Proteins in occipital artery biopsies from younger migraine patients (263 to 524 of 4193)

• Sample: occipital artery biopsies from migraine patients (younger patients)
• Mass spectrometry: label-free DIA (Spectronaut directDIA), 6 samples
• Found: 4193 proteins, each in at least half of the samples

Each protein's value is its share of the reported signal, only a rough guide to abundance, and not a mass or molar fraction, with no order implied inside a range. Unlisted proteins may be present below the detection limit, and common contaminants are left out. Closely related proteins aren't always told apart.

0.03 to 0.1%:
• ACOT9, Acyl-coenzyme A thioesterase 9, mitochondrial
• ACTG2, Actin, gamma-enteric smooth muscle
• AIFM1, Apoptosis-inducing factor 1, mitochondrial
• ALDH7A1, Alpha-aminoadipic semialdehyde dehydrogenase
• ALDH9A1, 4-trimethylaminobutyraldehyde dehydrogenase
• ARPC3, Actin-related protein 2/3 complex subunit 3
• ASAH1, Acid ceramidase
• ATP5MF-PTCD1, ATP5MF-PTCD1 readthrough
• C3, Complement C3
• C9, Complement component C9
• CACNA2D1, Voltage-dependent calcium channel subunit alpha-2/delta-1
• CALD1, Caldesmon
• CALR, Calreticulin
• CAPZB, F-actin-capping protein subunit beta
• CASQ2, Calsequestrin-2
• CD47, Leukocyte surface antigen CD47
• CD59, CD59 glycoprotein
• CKAP4, Cytoskeleton-associated protein 4
• CMA1, Chymase
• CNN1, Calponin-1
• COL8A1, Collagen alpha-1(VIII) chain
• CPT2, Carnitine O-palmitoyltransferase 2, mitochondrial
• CRYZ, Quinone oxidoreductase
• DDOST, Dolichyl-diphosphooligosaccharide--protein glycosyltransferase 48 kDa subunit
• DPYSL3, Dihydropyrimidinase-related protein 3
• ECHS1, Enoyl-CoA hydratase, mitochondrial
• ECI1, Enoyl-CoA delta isomerase 1, mitochondrial
• ENO3, Beta-enolase
• F11R, Junctional adhesion molecule A
• FAM162A, Protein FAM162A
• FHL1, Four and a half LIM domains protein 1
• FKBP2, Peptidyl-prolyl cis-trans isomerase FKBP2
• FN1, Fibronectin
• GATD3, Glutamine amidotransferase-like class 1 domain-containing protein 3, mitochondrial
• GP1BA, Platelet glycoprotein Ib alpha chain
• GPX1, Glutathione peroxidase 1
• GSTK1, Glutathione S-transferase kappa 1
• HBD, Hemoglobin subunit delta
• HK1, Hexokinase-1
• HSD17B10, 3-hydroxyacyl-CoA dehydrogenase type-2
• IGHA2, Immunoglobulin heavy constant alpha 2
• ILK, Scaffold protein ILK
• LDHA, L-lactate dehydrogenase A chain
• LMAN2, Vesicular integral-membrane protein VIP36
• LNPEP, Leucyl-cystinyl aminopeptidase
• LONP1, Lon protease homolog, mitochondrial
• LRPPRC, Leucine-rich PPR motif-containing protein, mitochondrial
• MT-ATP6, ATP synthase F(0) complex subunit a
• MYOF, Myoferlin
• NDUFA10, NADH dehydrogenase [ubiquinone] 1 alpha subcomplex subunit 10, mitochondrial
• NDUFA4, Cytochrome c oxidase subunit NDUFA4
• NDUFB8, NADH dehydrogenase [ubiquinone] 1 beta subcomplex subunit 8, mitochondrial
• NDUFS2, NADH dehydrogenase [ubiquinone] iron-sulfur protein 2, mitochondrial
• NPTN, Neuroplastin
• OXCT1, Succinyl-CoA:3-ketoacid coenzyme A transferase 1, mitochondrial
• PCCA, Propionyl-CoA carboxylase alpha chain, mitochondrial
• PLEK, Pleckstrin
• PLN, Phospholamban
• PTGIS, Prostacyclin synthase
• PTGS1, Prostaglandin G/H synthase 1
• RAB5A, Ras-related protein Rab-5A
• RAB7A, Ras-related protein Rab-7a
• RHAG, Ammonium transporter Rh type A
• RTN4, Reticulon-4
• SLC25A11, Mitochondrial 2-oxoglutarate/malate carrier protein
• SLC25A3, Solute carrier family 25 member 3
• SLIRP, SRA stem-loop-interacting RNA-binding protein, mitochondrial
• STOML2, Stomatin-like protein 2, mitochondrial
• SUCLG2, Succinate--CoA ligase [GDP-forming] subunit beta, mitochondrial
• SUSD2, Sushi domain-containing protein 2
• TAGLN2, Transgelin-2
• TGM2, Protein-glutamine gamma-glutamyltransferase 2
• THBS1, Thrombospondin-1
• TMED10, Transmembrane emp24 domain-containing protein 10
• TMEM43, Transmembrane protein 43
• TPI1, Triosephosphate isomerase
• TXNDC5, Thioredoxin domain-containing protein 5
• VCAN, Versican core protein
• YWHAE, 14-3-3 protein epsilon
• YWHAG, 14-3-3 protein gamma

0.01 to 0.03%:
• A1BG, Alpha-1B-glycoprotein
• ABHD10, Palmitoyl-protein thioesterase ABHD10, mitochondrial
• ABHD11, sn-1-specific diacylglycerol lipase ABHD11
• ACADSB, Short/branched chain specific acyl-CoA dehydrogenase, mitochondrial
• ACTR2, Actin-related protein 2
• ACTR3, Actin-related protein 3
• AHNAK, Neuroblast differentiation-associated protein AHNAK
• ALDH1A1, Aldehyde dehydrogenase 1A1
• ALDH5A1, Succinate-semialdehyde dehydrogenase, mitochondrial
• ALDOA, Fructose-bisphosphate aldolase A
• ANK2, Ankyrin-2
• APOO, MICOS complex subunit MIC26
• ARF3/ARF1, ADP-ribosylation factor 3
• ARHGAP1, Rho GTPase-activating protein 1
• ARPC2, Actin-related protein 2/3 complex subunit 2
• ARPC5, Actin-related protein 2/3 complex subunit 5
• ATAD3A, ATPase family AAA domain-containing protein 3A
• ATP1B1, Sodium/potassium-transporting ATPase subunit beta-1
• AZU1, Azurocidin
• BCAT2, Branched-chain-amino-acid aminotransferase, mitochondrial
• C17orf58, UPF0450 protein C17orf58
• CA3, Carbonic anhydrase 3
• CALM1/CALM2/CALM3, Calmodulin-1
• CAP1, Adenylyl cyclase-associated protein 1
• CAPN1, Calpain-1 catalytic subunit
• CAPNS1, Calpain small subunit 1
• CAVIN3, Caveolae-associated protein 3
• CBR4, 3-oxoacyl-[acyl-carrier-protein] reductase
• CCT3, T-complex protein 1 subunit gamma
• CCT8, T-complex protein 1 subunit theta
• CD151, CD151 antigen
• CD36, Platelet glycoprotein 4
• CDH13, Cadherin-13
• CFL2, Cofilin-2
• CHCHD2, Coiled-coil-helix-coiled-coil-helix domain-containing protein 2
• CHMP2B, Charged multivesicular body protein 2b
• CHMP4B, Charged multivesicular body protein 4b
• CKMT2, Creatine kinase S-type, mitochondrial
• CLIC1, Chloride intracellular channel protein 1
• CLU, Clusterin
• CNP, 2',3'-cyclic-nucleotide 3'-phosphodiesterase
• COL14A1, Collagen alpha-1(XIV) chain
• COL1A1, Collagen alpha-1(I) chain
• COL1A2, Collagen alpha-2(I) chain
• COL21A1, Collagen alpha-1(XXI) chain
• COL28A1, Collagen alpha-1(XXVIII) chain
• COQ8A, Atypical kinase COQ8A, mitochondrial
• COQ9, Ubiquinone biosynthesis protein COQ9, mitochondrial
• COX5A, Cytochrome c oxidase subunit 5A, mitochondrial
• COX6B1, Cytochrome c oxidase subunit 6B1
• CRAT, Carnitine O-acetyltransferase
• CSRP1, Cysteine and glycine-rich protein 1
• CTSD, Cathepsin D
• CXCL12, Stromal cell-derived factor 1
• CYB5R1, NADH-cytochrome b5 reductase 1
• DBT, Lipoamide acyltransferase component of branched-chain alpha-keto acid dehydrogenase complex, mitochondrial
• DCN, Decorin
• DES, Desmin
• DHRS7, Dehydrogenase/reductase SDR family member 7
• DIABLO, Diablo IAP-binding mitochondrial protein
• DSTN, Destrin
• DYNC1H1, Cytoplasmic dynein 1 heavy chain 1
• DYSF, Dysferlin
• ECI2, Enoyl-CoA delta isomerase 2
• EHD2, EH domain-containing protein 2
• ELN, Elastin
• ENDOD1, Endonuclease domain-containing 1 protein
• ERLIN2, Erlin-2
• ERP44, Endoplasmic reticulum resident protein 44
• ETFA, Electron transfer flavoprotein subunit alpha, mitochondrial
• ETFDH, Electron transfer flavoprotein-ubiquinone oxidoreductase, mitochondrial
• F5, Coagulation factor V
• FAHD1, Oxaloacetate tautomerase FAHD1, mitochondrial
• FLNC, Filamin-C
• GCDH, Glutaryl-CoA dehydrogenase, mitochondrial
• GLIPR2, Golgi-associated plant pathogenesis-related protein 1
• GNA11, Guanine nucleotide-binding protein subunit alpha-11
• GNA13, Guanine nucleotide-binding protein subunit alpha-13
• GNAI1, Guanine nucleotide-binding protein G(i) subunit alpha-1
• GPD1L, Glycerol-3-phosphate dehydrogenase 1-like protein
• GPNMB, Transmembrane glycoprotein NMB
• GRPEL1, GrpE protein homolog 1, mitochondrial
• GSR, Glutathione reductase, mitochondrial
• GSTO1, Glutathione S-transferase omega-1
• GYG1, Glycogenin-1
• H1-4, Histone H1.4
• H2AZ1/H2AZ2, Histone H2A.Z
• HBG1, Hemoglobin subunit gamma-1
• HIBADH, 3-hydroxyisobutyrate dehydrogenase, mitochondrial
• HIBCH, 3-hydroxyisobutyryl-CoA hydrolase, mitochondrial
• HINT2, Adenosine 5'-monophosphoramidase HINT2
• HLA-A, HLA class I histocompatibility antigen, A alpha chain
• HP, Haptoglobin
• HPCAL1, Hippocalcin-like protein 1
• HSD17B4, Peroxisomal multifunctional enzyme type 2
• HSP90AB1, Heat shock protein HSP 90-beta
• HSPA1A/HSPA1B, Heat shock 70 kDa protein 1A
• HSPB6, Heat shock protein beta-6
• HYOU1, Hypoxia up-regulated protein 1
• IGHG2, Immunoglobulin heavy constant gamma 2
• IQGAP1, Ras GTPase-activating-like protein IQGAP1
• ITGA6, Integrin alpha-6
• ITGA8, Integrin alpha-8
• ITGB5, Integrin beta-5
• ITPR1, Inositol 1,4,5-trisphosphate-gated calcium channel ITPR1
• IVD, Isovaleryl-CoA dehydrogenase, mitochondrial
• L2HGDH, L-2-hydroxyglutarate dehydrogenase, mitochondrial
• LETM1, Mitochondrial proton/calcium exchanger protein
• LGALS1, Galectin-1
• LUM, Lumican
• LYZ, Lysozyme C
• MCU, Calcium uniporter protein, mitochondrial
• ME2, NAD-dependent malic enzyme, mitochondrial
• MTCH2, Mitochondrial carrier homolog 2
• MYH1, Myosin-1
• MYH10, Myosin-10
• MYLK, Myosin light chain kinase, smooth muscle
• NADK2, NAD kinase 2, mitochondrial
• NCSTN, Nicastrin
• NDUFA8, NADH dehydrogenase [ubiquinone] 1 alpha subcomplex subunit 8
• NDUFB1, NADH dehydrogenase [ubiquinone] 1 beta subcomplex subunit 1
• NDUFC2, NADH dehydrogenase [ubiquinone] 1 subunit C2
• NDUFS5, NADH dehydrogenase [ubiquinone] iron-sulfur protein 5
• NIPSNAP2, Protein NipSnap homolog 2
• NIPSNAP3B, Protein NipSnap homolog 3B
• NLRX1, NLR family member X1
• NME2, Nucleoside diphosphate kinase B
• NPEPPS, Puromycin-sensitive aminopeptidase
• NRAS, GTPase NRas
• NRM, Nurim
• NT5E, 5'-nucleotidase
• OPA1, Dynamin-like GTPase OPA1, mitochondrial
• PARK7, Parkinson disease protein 7
• PARVB, Beta-parvin
• PBXIP1, Pre-B-cell leukemia transcription factor-interacting protein 1
• PCYOX1, Prenylcysteine oxidase 1
• PDCD6, Programmed cell death protein 6
• PDIA4, Protein disulfide-isomerase A4
• PDK1, [Pyruvate dehydrogenase (acetyl-transferring)] kinase isozyme 1, mitochondrial
• PDPR, Pyruvate dehydrogenase phosphatase regulatory subunit, mitochondrial
• PGK1, Phosphoglycerate kinase 1
• PGM5, Phosphoglucomutase-like protein 5
• PITRM1, Presequence protease, mitochondrial
• POTEI, POTE ankyrin domain family member I
• PRDX2, Peroxiredoxin-2
• PRDX4, Peroxiredoxin-4
• PRKAR1A, cAMP-dependent protein kinase type I-alpha regulatory subunit
• PRPH, Peripherin
• PRTN3, Myeloblastin
• PSME1, Proteasome activator complex subunit 1
• PYGB, Glycogen phosphorylase, brain form
• RAP2B, Ras-related protein Rap-2b
• REEP5, Receptor expression-enhancing protein 5
• RRAS2, Ras-related protein R-Ras2
• SCARB2, Lysosome membrane protein 2
• SCCPDH, Saccharopine dehydrogenase-like oxidoreductase
• SELENBP1, Methanethiol oxidase
• SF3B2, Splicing factor 3B subunit 2
• SFXN1, Sideroflexin-1
• SFXN3, Sideroflexin-3
• SH3BGRL3, SH3 domain-binding glutamic acid-rich-like protein 3
• SHMT2, Serine hydroxymethyltransferase, mitochondrial
• SLC25A1, Tricarboxylate transport protein, mitochondrial
• SLC25A5, ADP/ATP translocase 2
• SOD1, Superoxide dismutase [Cu-Zn]
• SOD3, Extracellular superoxide dismutase [Cu-Zn]
• SRI, Sorcin
• ST13, Hsc70-interacting protein
• SYPL1, Synaptophysin-like protein 1
• THY1, Thy-1 membrane glycoprotein
• TIMM44, Mitochondrial import inner membrane translocase subunit TIM44
• TMED4, Transmembrane emp24 domain-containing protein 4
• TMSB4X, Thymosin beta-4
• TMX1, Thioredoxin-related transmembrane protein 1
• TPSB2/TPSAB1, Tryptase beta-2
• TRAP1, Heat shock protein 75 kDa, mitochondrial
• TRAPPC6B, Trafficking protein particle complex subunit 6B
• TUBA4A, Tubulin alpha-4A chain
• TUBB1, Tubulin beta-1 chain
• VCP, Transitional endoplasmic reticulum ATPase
• YWHAB, 14-3-3 protein beta/alpha
• YWHAQ, 14-3-3 protein theta